# Oryza sativa Os09g0533600 non-specific serine/threonine protein kinase [Q69SG8]

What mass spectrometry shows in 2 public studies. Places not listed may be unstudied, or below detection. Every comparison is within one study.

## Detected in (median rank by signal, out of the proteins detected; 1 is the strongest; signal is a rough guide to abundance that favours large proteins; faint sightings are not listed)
  leaf	no. 4100 of 6200 (1 study)

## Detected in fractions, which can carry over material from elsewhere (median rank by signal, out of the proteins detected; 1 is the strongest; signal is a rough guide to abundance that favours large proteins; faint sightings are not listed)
  shoot, extracellular vesicles	no. 480 of 3900 (1 study)
  shoot, extracellular vesicles (Oryza sativa with Rhizoctonia solani)	no. 540 of 3300 (1 study)